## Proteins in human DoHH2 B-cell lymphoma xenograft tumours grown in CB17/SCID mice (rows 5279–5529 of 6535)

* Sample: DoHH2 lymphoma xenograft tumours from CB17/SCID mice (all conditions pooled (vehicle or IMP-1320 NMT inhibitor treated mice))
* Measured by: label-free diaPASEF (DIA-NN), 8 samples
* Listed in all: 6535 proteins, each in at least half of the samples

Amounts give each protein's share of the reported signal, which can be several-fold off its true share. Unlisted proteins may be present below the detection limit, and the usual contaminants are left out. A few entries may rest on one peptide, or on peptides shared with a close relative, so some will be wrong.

NKAP/NKAPL (NF-kappa-B-activating protein) [Q8N5F7]: 7.2 ppm, found in 7 of 8; SPATS2 (Spermatogenesis-associated serine-rich protein 2) [Q86XZ4]: 7.2 ppm; R3HCC1L (Coiled-coil domain-containing protein R3HCC1L) [Q7Z5L2]: 7.2 ppm; PDK2 ([Pyruvate dehydrogenase (acetyl-transferring)] kinase isozyme 2, mitochondrial) [Q15119]: 7.2 ppm; SCARB1 (Scavenger receptor class B member 1) [Q8WTV0]: 7.2 ppm, found in 7 of 8; TUT4 (Terminal uridylyltransferase 4) [Q5TAX3]: 7.2 ppm; LMBRD1 (Lysosomal cobalamin transport escort protein LMBD1) [Q9NUN5]: 7.2 ppm; APBB2 (Amyloid beta precursor protein binding family B member 2) [Q92870]: 7.2 ppm; PRDM10 (PR domain zinc finger protein 10) [Q9NQV6]: 7.2 ppm; GEN1 (Flap endonuclease GEN homolog 1) [Q17RS7]: 7.1 ppm; UPF3A (Regulator of nonsense transcripts 3A) [Q9H1J1]: 7.1 ppm; PBX2 (Pre-B-cell leukemia transcription factor 2) [P40425]: 7.1 ppm; SMPD4 (Sphingomyelin phosphodiesterase 4) [Q9NXE4]: 7.1 ppm; ISG20L2 (Interferon-stimulated 20 kDa exonuclease-like 2) [Q9H9L3]: 7.1 ppm; TAB2 (TGF-beta-activated kinase 1 and MAP3K7-binding protein 2) [Q9NYJ8]: 7.1 ppm; PI4K2B (Phosphatidylinositol 4-kinase type 2-beta) [Q8TCG2]: 7.1 ppm; KDM5C/KDM5D (Lysine-specific demethylase 5C) [P41229]: 7.1 ppm; ATP1A3 (Sodium/potassium-transporting ATPase subunit alpha-3) [P13637]: 7.1 ppm; PDSS2 (All trans-polyprenyl-diphosphate synthase PDSS2) [Q86YH6]: 7.1 ppm, found in 5 of 8; TNRC6A (Trinucleotide repeat-containing gene 6A protein) [Q8NDV7]: 7.1 ppm; TRIM14 (Tripartite motif-containing protein 14) [Q14142]: 7.1 ppm; C17orf75 (Protein Njmu-R1) [Q9HAS0]: 7.1 ppm; CENPU (Centromere protein U) [Q71F23]: 7.1 ppm; EPM2A (Laforin) [O95278]: 7.1 ppm; ELF2 (ETS-related transcription factor Elf-2) [Q15723]: 7.1 ppm; SPRYD7 (SPRY domain-containing protein 7) [Q5W111]: 7.1 ppm; PHF8 (Histone lysine demethylase PHF8) [Q9UPP1]: 7.1 ppm.
PTPN9 (Tyrosine-protein phosphatase non-receptor type 9) [P43378]: 7.1 ppm; DHX8 (ATP-dependent RNA helicase DHX8) [Q14562]: 7 ppm; CEP131 (Centrosomal protein of 131 kDa) [Q9UPN4]: 7 ppm; THEMIS2 (Protein THEMIS2) [Q5TEJ8]: 7 ppm; IMP3 (U3 small nucleolar ribonucleoprotein protein IMP3) [Q9NV31]: 7 ppm; LIAS (Lipoyl synthase, mitochondrial) [O43766]: 7 ppm; LSM5 (U6 snRNA-associated Sm-like protein LSm5) [Q9Y4Y9]: 7 ppm; RPP25L (Ribonuclease P protein subunit p25-like protein) [Q8N5L8]: 7 ppm, found in 6 of 8; WDR53 (WD repeat-containing protein 53) [Q7Z5U6]: 7 ppm; ZNF639 (Zinc finger protein 639) [Q9UID6]: 7 ppm; AP4E1 (AP-4 complex subunit epsilon-1) [Q9UPM8]: 7 ppm; MAP3K3/MAP3K2 (Mitogen-activated protein kinase kinase kinase 3) [Q99759]: 7 ppm; DDX28 (Probable ATP-dependent RNA helicase DDX28) [Q9NUL7]: 6.9 ppm; CEBPZ (CCAAT/enhancer-binding protein zeta) [Q03701]: 6.9 ppm; DTX1 (E3 ubiquitin-protein ligase DTX1) [Q86Y01]: 6.9 ppm; CDK16 (Cyclin-dependent kinase 16) [Q00536]: 6.9 ppm; Mgu (Uroporphyrinogen-III synthase) [P10746]: 6.9 ppm; REXO4 (RNA exonuclease 4) [Q9GZR2]: 6.9 ppm; ERICH1 (Glutamate-rich protein 1) [Q86X53]: 6.9 ppm; HLTF (Helicase-like transcription factor) [Q14527]: 6.9 ppm; RDH11 (Retinol dehydrogenase 11) [Q8TC12]: 6.9 ppm; EMC3 (ER membrane protein complex subunit 3) [Q9P0I2]: 6.9 ppm; MARCHF5 (E3 ubiquitin-protein ligase MARCHF5) [Q9NX47]: 6.9 ppm, found in 7 of 8; MCM3AP (Germinal-center associated nuclear protein) [O60318]: 6.9 ppm; MBLAC2 (Acyl-coenzyme A thioesterase MBLAC2) [Q68D91]: 6.9 ppm; CCDC88B (Coiled-coil domain-containing protein 88B) [A6NC98]: 6.9 ppm; HDAC5 (Histone deacetylase 5) [Q9UQL6]: 6.9 ppm.
ANKMY2 (Ankyrin repeat and MYND domain-containing protein 2) [Q8IV38]: 6.9 ppm; SCD (Stearoyl-CoA desaturase) [O00767]: 6.9 ppm, found in 7 of 8; MPZL1 (Myelin protein zero-like protein 1) [O95297]: 6.9 ppm; TRANK1 (TPR and ankyrin repeat-containing protein 1) [O15050]: 6.9 ppm; ARFGAP3 (ADP-ribosylation factor GTPase-activating protein 3) [Q9NP61]: 6.8 ppm, found in 7 of 8; SRCAP (Helicase SRCAP) [Q6ZRS2]: 6.8 ppm; APOOL (MICOS complex subunit MIC27) [Q6UXV4]: 6.8 ppm; NT5C3B (7-methylguanosine phosphate-specific 5'-nucleotidase) [Q969T7]: 6.8 ppm, found in 7 of 8; SETD2 (Histone-lysine N-methyltransferase SETD2) [Q9BYW2]: 6.8 ppm; TECPR2 (Tectonin beta-propeller repeat-containing protein 2) [O15040]: 6.8 ppm; TARS3 (Threonine--tRNA ligase 2, cytoplasmic) [A2RTX5]: 6.8 ppm; NCKAP1 (Nck-associated protein 1) [Q9Y2A7]: 6.8 ppm; FBRSL1 (Fibrosin-1-like protein) [Q9HCM7]: 6.8 ppm; LIMK2 (LIM domain kinase 2) [P53671]: 6.8 ppm; RRP1 (Ribosomal RNA processing protein 1 homolog A) [P56182]: 6.8 ppm; CTBS (Di-N-acetylchitobiase) [Q01459]: 6.8 ppm; MAP3K2 (Mitogen-activated protein kinase kinase kinase 2) [Q9Y2U5]: 6.8 ppm; RYBP (RING1 and YY1-binding protein) [Q8N488]: 6.8 ppm; PRPF38A (Pre-mRNA-splicing factor 38A) [Q8NAV1]: 6.8 ppm; SNIP1 (Smad nuclear-interacting protein 1) [Q8TAD8]: 6.8 ppm; PCMTD2 (Protein-L-isoaspartate O-methyltransferase domain-containing protein 2) [Q9NV79]: 6.8 ppm; CLIP2 (CAP-Gly domain-containing linker protein 2) [Q9UDT6]: 6.8 ppm; XPO4 (Exportin-4) [Q9C0E2]: 6.8 ppm, found in 7 of 8; FLCN (Folliculin) [Q8NFG4]: 6.8 ppm; KLHL41 (Kelch-like protein 41) [O60662]: 6.8 ppm, found in 7 of 8; PAPSS2 (Bifunctional 3'-phosphoadenosine 5'-phosphosulfate synthase 2) [O95340]: 6.7 ppm; SYVN1 (E3 ubiquitin-protein ligase synoviolin) [Q86TM6]: 6.7 ppm.
EHHADH (Peroxisomal bifunctional enzyme) [Q08426]: 6.7 ppm; CYP51A1 (Lanosterol 14-alpha demethylase) [Q16850]: 6.7 ppm, found in 7 of 8; TLN2 (Talin-2) [Q9Y4G6]: 6.7 ppm; ZNF512 (Zinc finger protein 512) [Q96ME7]: 6.7 ppm; DDAH1 (N(G),N(G)-dimethylarginine dimethylaminohydrolase 1) [O94760]: 6.7 ppm; RYR1 (Ryanodine receptor 1) [P21817]: 6.7 ppm, found in 7 of 8; CPLX1 (Complexin-1) [O14810]: 6.7 ppm; NOC3L (Nucleolar complex protein 3 homolog) [Q8WTT2]: 6.7 ppm; POM121 (Nuclear envelope pore membrane protein POM 121) [Q96HA1]: 6.7 ppm; MIS12 (Protein MIS12 homolog) [Q9H081]: 6.7 ppm; SEC62 (Translocation protein SEC62) [Q99442]: 6.7 ppm; PLXDC2 (Plexin domain-containing protein 2) [Q6UX71]: 6.7 ppm; ALKBH1 (Nucleic acid dioxygenase ALKBH1) [Q13686]: 6.7 ppm; KATNAL1 (Katanin p60 ATPase-containing subunit A-like 1) [Q9BW62]: 6.7 ppm, found in 7 of 8; ANK1 (Ankyrin-1) [P16157]: 6.7 ppm; SLC4A1 (Band 3 anion transport protein) [P02730]: 6.7 ppm, found in 6 of 8; ASAP1 (Arf-GAP with SH3 domain, ANK repeat and PH domain-containing protein 1) [Q9ULH1]: 6.7 ppm; SNRNP27 (U4/U6.U5 small nuclear ribonucleoprotein 27 kDa protein) [Q8WVK2]: 6.7 ppm, found in 7 of 8; SEC11A (Signal peptidase complex catalytic subunit SEC11A) [P67812]: 6.7 ppm; CYTH4 (Cytohesin-4) [Q9UIA0]: 6.7 ppm; ADAT2 (tRNA-specific adenosine deaminase 2) [Q7Z6V5]: 6.6 ppm; COMTD1 (Catechol O-methyltransferase domain-containing protein 1) [Q86VU5]: 6.6 ppm; NEFH (Neurofilament heavy polypeptide) [P12036]: 6.6 ppm, found in 5 of 8; ISYNA1 (Inositol-3-phosphate synthase 1) [Q9NPH2]: 6.6 ppm; SLC43A3 (Equilibrative nucleobase transporter 1) [Q8NBI5]: 6.6 ppm; CLPTM1L (Lipid scramblase CLPTM1L) [Q96KA5]: 6.6 ppm; EXOC2 (Exocyst complex component 2) [Q96KP1]: 6.6 ppm.
N4BP2 (NEDD4-binding protein 2) [Q86UW6]: 6.6 ppm; FOXO3 (Forkhead box protein O3) [O43524]: 6.6 ppm; TTF2 (Transcription termination factor 2) [Q9UNY4]: 6.6 ppm; MRPL32 (Large ribosomal subunit protein bL32m) [Q9BYC8]: 6.6 ppm; NOL12 (Nucleolar protein 12) [Q9UGY1]: 6.6 ppm; CAMKMT (Calmodulin-lysine N-methyltransferase) [Q7Z624]: 6.6 ppm; SPTLC2 (Serine palmitoyltransferase 2) [O15270]: 6.6 ppm; KMT2C (Histone-lysine N-methyltransferase 2C) [Q8NEZ4]: 6.6 ppm; HINT3 (Adenosine 5'-monophosphoramidase HINT3) [Q9NQE9]: 6.6 ppm; ZDHHC5 (Palmitoyltransferase ZDHHC5) [Q9C0B5]: 6.6 ppm; CEND1 (Cell cycle exit and neuronal differentiation protein 1) [Q8N111]: 6.5 ppm; TAF2 (Transcription initiation factor TFIID subunit 2) [Q6P1X5]: 6.5 ppm; ZNF574 (Zinc finger protein 574) [Q6ZN55]: 6.5 ppm; UQCR11 (Cytochrome b-c1 complex subunit 10) [O14957]: 6.5 ppm; SEC11C (Signal peptidase complex catalytic subunit SEC11C) [Q9BY50]: 6.5 ppm; NUCKS1 (Nuclear ubiquitous casein and cyclin-dependent kinase substrate 1) [Q9H1E3]: 6.5 ppm; MT-ND1 (NADH-ubiquinone oxidoreductase chain 1) [P03886]: 6.5 ppm, found in 7 of 8; RBL1 (Retinoblastoma-like protein 1) [P28749]: 6.5 ppm, found in 7 of 8; FCSK (L-fucose kinase) [Q8N0W3]: 6.5 ppm; NCEH1 (Neutral cholesterol ester hydrolase 1) [Q6PIU2]: 6.5 ppm; ASB3 (Ankyrin repeat and SOCS box protein 3) [Q9Y575]: 6.5 ppm; PKIA (cAMP-dependent protein kinase inhibitor alpha) [P61925]: 6.5 ppm, found in 7 of 8; COMMD5 (COMM domain-containing protein 5) [Q9GZQ3]: 6.5 ppm, found in 7 of 8; USP36 (Ubiquitin carboxyl-terminal hydrolase 36) [Q9P275]: 6.5 ppm; NFX1 (Transcriptional repressor NF-X1) [Q12986]: 6.5 ppm; FAM111A (Serine protease FAM111A) [Q96PZ2]: 6.5 ppm; GPSM3 (G-protein-signaling modulator 3) [Q9Y4H4]: 6.5 ppm, found in 7 of 8.
MICU1 (Calcium uptake protein 1, mitochondrial) [Q9BPX6]: 6.5 ppm; SORT1 (Sortilin) [Q99523]: 6.5 ppm, found in 7 of 8; SYNPO2 (Synaptopodin-2) [Q9UMS6]: 6.5 ppm, found in 6 of 8; CDK19 (Cyclin-dependent kinase 19) [Q9BWU1]: 6.5 ppm, found in 7 of 8; CNTRL (Centriolin) [Q7Z7A1]: 6.4 ppm; ADPGK (ADP-dependent glucokinase) [Q9BRR6]: 6.4 ppm; SDHAF3 (Succinate dehydrogenase assembly factor 3, mitochondrial) [Q9NRP4]: 6.4 ppm; GSDMD (Gasdermin-D) [P57764]: 6.4 ppm; HEATR1 (HEAT repeat-containing protein 1) [Q9H583]: 6.4 ppm; DHX35 (Probable ATP-dependent RNA helicase DHX35) [Q9H5Z1]: 6.4 ppm; R3HDM2 (R3H domain-containing protein 2) [Q9Y2K5]: 6.4 ppm, found in 7 of 8; TMEM165 (Putative divalent cation/proton antiporter TMEM165) [Q9HC07]: 6.4 ppm; ITGB3BP (Centromere protein R) [Q13352]: 6.4 ppm; ZER1 (Protein zer-1 homolog) [Q7Z7L7]: 6.4 ppm; DGKZ (Diacylglycerol kinase zeta) [Q13574]: 6.4 ppm; JPH2 (Junctophilin-2) [Q9BR39]: 6.4 ppm, found in 5 of 8; NOL9 (Polynucleotide 5'-hydroxyl-kinase NOL9) [Q5SY16]: 6.4 ppm; MED9 (Mediator of RNA polymerase II transcription subunit 9) [Q9NWA0]: 6.4 ppm; ZNF568/ZNF234/ZNF431/… (Zinc finger protein 568) [Q3ZCX4]: 6.3 ppm, found in 5 of 8; SEPTIN4 (Septin-4) [O43236]: 6.3 ppm; PSD3 (PH and SEC7 domain-containing protein 3) [Q9NYI0]: 6.3 ppm; SCYL2 (SCY1-like protein 2) [Q6P3W7]: 6.3 ppm; AFF3 (AF4/FMR2 family member 3) [P51826]: 6.3 ppm; CERT1 (Ceramide transfer protein) [Q9Y5P4]: 6.3 ppm; LRPAP1 (Alpha-2-macroglobulin receptor-associated protein) [P30533]: 6.3 ppm; ATP6V0C (V-type proton ATPase 16 kDa proteolipid subunit c) [P27449]: 6.3 ppm; ARHGAP31 (Rho GTPase-activating protein 31) [Q2M1Z3]: 6.3 ppm, found in 6 of 8.
DUSP22 (Dual specificity protein phosphatase 22) [Q9NRW4]: 6.3 ppm; NRDE2 (Nuclear exosome regulator NRDE2) [Q9H7Z3]: 6.3 ppm, found in 6 of 8; ZEB1 (Zinc finger E-box-binding homeobox 1) [P37275]: 6.3 ppm; PKLR (Pyruvate kinase PKLR) [P30613]: 6.3 ppm, found in 7 of 8; OGFRL1 (Opioid growth factor receptor-like protein 1) [Q5TC84]: 6.3 ppm; STIM1 (Stromal interaction molecule 1) [Q13586]: 6.3 ppm; FBLN5 (Fibulin-5) [Q9UBX5]: 6.3 ppm; LRRC14 (Leucine-rich repeat-containing protein 14) [Q15048]: 6.3 ppm; TAOK1 (Serine/threonine-protein kinase TAO1) [Q7L7X3]: 6.3 ppm; USP46 (Ubiquitin carboxyl-terminal hydrolase 46) [P62068]: 6.3 ppm, found in 7 of 8; RAD51B (DNA repair protein RAD51 homolog 2) [O15315]: 6.3 ppm; ERLIN1 (Erlin-1) [O75477]: 6.3 ppm, found in 5 of 8; MSL3 (MSL complex subunit 3) [Q8N5Y2]: 6.2 ppm; PCGF6 (Polycomb group RING finger protein 6) [Q9BYE7]: 6.2 ppm; PXDN (Peroxidasin homolog) [Q92626]: 6.2 ppm; FSD1L (FSD1-like protein) [Q9BXM9]: 6.2 ppm; ABCB7 (Iron-sulfur clusters transporter ABCB7, mitochondrial) [O75027]: 6.2 ppm; CCNL1 (Cyclin-L1) [Q9UK58]: 6.2 ppm, found in 6 of 8; CRACD (Capping protein-inhibiting regulator of actin dynamics) [Q6ZU35]: 6.2 ppm, found in 6 of 8; LPL (Lipoprotein lipase) [P06858]: 6.2 ppm, found in 6 of 8; SPAG5 (Sperm-associated antigen 5) [Q96R06]: 6.2 ppm; CELF2 (CUGBP Elav-like family member 2) [O95319]: 6.2 ppm; MSL2 (E3 ubiquitin-protein ligase MSL2) [Q9HCI7]: 6.2 ppm; MED26 (Mediator of RNA polymerase II transcription subunit 26) [O95402]: 6.1 ppm; PHF12 (PHD finger protein 12) [Q96QT6]: 6.1 ppm; TIMM22 (Mitochondrial import inner membrane translocase subunit Tim22) [Q9Y584]: 6.1 ppm; SPINT1 (Kunitz-type protease inhibitor 1) [O43278]: 6.1 ppm.
MYD88 (Myeloid differentiation primary response protein MyD88) [Q99836]: 6.1 ppm; MAP4K5 (Mitogen-activated protein kinase kinase kinase kinase 5) [Q9Y4K4]: 6.1 ppm; NSRP1 (Nuclear speckle splicing regulatory protein 1) [Q9H0G5]: 6.1 ppm; CTHRC1 (Collagen triple helix repeat-containing protein 1) [Q96CG8]: 6.1 ppm; MYH8 (Myosin-8) [P13535]: 6.1 ppm, found in 7 of 8; TMEM126B (Complex I assembly factor TMEM126B, mitochondrial) [Q8IUX1]: 6.1 ppm, found in 7 of 8; NDUFA7 (NADH dehydrogenase [ubiquinone] 1 alpha subcomplex subunit 7) [O95182]: 6.1 ppm; COG4 (Conserved oligomeric Golgi complex subunit 4) [Q9H9E3]: 6.1 ppm; MYB (Transcriptional activator Myb) [P10242]: 6.1 ppm; TRUB2 (Pseudouridylate synthase TRUB2, mitochondrial) [O95900]: 6.1 ppm, found in 7 of 8; RDH14 (Retinol dehydrogenase 14) [Q9HBH5]: 6.1 ppm; SIRT3 (NAD-dependent protein deacetylase sirtuin-3, mitochondrial) [Q9NTG7]: 6.1 ppm; PEX16 (Peroxisomal membrane protein PEX16) [Q9Y5Y5]: 6.1 ppm; TMUB1 (Transmembrane and ubiquitin-like domain-containing protein 1) [Q9BVT8]: 6.1 ppm; MARF1 (Meiosis regulator and mRNA stability factor 1) [Q9Y4F3]: 6.1 ppm, found in 7 of 8; CWF19L2 (CWF19-like protein 2) [Q2TBE0]: 6.1 ppm; SERPINI1 (Neuroserpin) [Q99574]: 6 ppm; ZNF592 (Zinc finger protein 592) [Q92610]: 6 ppm; CCDC167 (Coiled-coil domain-containing protein 167) [Q9P0B6]: 6 ppm, found in 7 of 8; ZNF485/ZNF225 (Zinc finger protein 485) [Q8NCK3]: 6 ppm, found in 6 of 8; INTS10 (Integrator complex subunit 10) [Q9NVR2]: 6 ppm; CCNE2/CCNE1 (G1/S-specific cyclin-E2) [O96020]: 6 ppm; SNTB1 (Beta-1-syntrophin) [Q13884]: 6 ppm; GPATCH1 (G patch domain-containing protein 1) [Q9BRR8]: 6 ppm; ZBED3 (Zinc finger BED domain-containing protein 3) [Q96IU2]: 6 ppm, found in 7 of 8; RNF4 (E3 ubiquitin-protein ligase RNF4) [P78317]: 6 ppm; CACTIN (Splicing factor Cactin) [Q8WUQ7]: 6 ppm.
PCGF5 (Polycomb group RING finger protein 5) [Q86SE9]: 6 ppm; VPS50 (Syndetin) [Q96JG6]: 6 ppm; UBR3 (E3 ubiquitin-protein ligase UBR3) [Q6ZT12]: 6 ppm; EEF2KMT/FAM86B2/FAM86B1 (Protein-lysine N-methyltransferase EEF2KMT) [Q96G04]: 6 ppm; BTG1 (Protein BTG1) [P62324]: 6 ppm, found in 7 of 8; TEDC1 (Tubulin epsilon and delta complex protein 1) [Q86SX3]: 6 ppm, found in 7 of 8; SPI1 (Transcription factor PU.1) [P17947]: 6 ppm; RPGR (X-linked retinitis pigmentosa GTPase regulator) [Q92834]: 6 ppm; USP42 (Ubiquitin carboxyl-terminal hydrolase 42) [Q9H9J4]: 6 ppm; MTX3 (Metaxin-3) [Q5HYI7]: 6 ppm; TINAGL1 (Tubulointerstitial nephritis antigen-like) [Q9GZM7]: 6 ppm, found in 6 of 8; BCL9L (B-cell CLL/lymphoma 9-like protein) [Q86UU0]: 6 ppm; COBLL1 (Cordon-bleu protein-like 1) [Q53SF7]: 6 ppm; CWC25 (Pre-mRNA-splicing factor CWC25 homolog) [Q9NXE8]: 6 ppm, found in 5 of 8; EMC4 (ER membrane protein complex subunit 4) [Q5J8M3]: 6 ppm; FAM241A (Uncharacterized protein FAM241A) [Q8N8J7]: 6 ppm; CYB5R1 (NADH-cytochrome b5 reductase 1) [Q9UHQ9]: 6 ppm; ZFYVE1 (Zinc finger FYVE domain-containing protein 1) [Q9HBF4]: 6 ppm; RBFA (Putative ribosome-binding factor A, mitochondrial) [Q8N0V3]: 5.9 ppm; ABT1 (Activator of basal transcription 1) [Q9ULW3]: 5.9 ppm; SEPTIN5 (Septin-5) [Q99719]: 5.9 ppm; SELENOT (Thioredoxin reductase-like selenoprotein T) [P62341]: 5.9 ppm; AGO3 (Protein argonaute-3) [Q9H9G7]: 5.9 ppm; VRK2 (Serine/threonine-protein kinase VRK2) [Q86Y07]: 5.9 ppm, found in 7 of 8; SNX8 (Sorting nexin-8) [Q9Y5X2]: 5.9 ppm, found in 5 of 8; RPP14 (Ribonuclease P protein subunit p14) [O95059]: 5.9 ppm; ANKRD49 (Ankyrin repeat domain-containing protein 49) [Q8WVL7]: 5.9 ppm.
CENPE (Centromere-associated protein E) [Q02224]: 5.9 ppm; POLR3H (DNA-directed RNA polymerase III subunit RPC8) [Q9Y535]: 5.9 ppm; TMCO1 (Calcium load-activated calcium channel) [Q9UM00]: 5.9 ppm; NUDT18 (8-oxo-dGDP phosphatase NUDT18) [Q6ZVK8]: 5.9 ppm; RAD54L (DNA repair and recombination protein RAD54-like) [Q92698]: 5.9 ppm; MKRN1 (E3 ubiquitin-protein ligase makorin-1) [Q9UHC7]: 5.9 ppm; PRR12 (Proline-rich protein 12) [Q9ULL5]: 5.9 ppm; AMZ2 (Archaemetzincin-2) [Q86W34]: 5.9 ppm.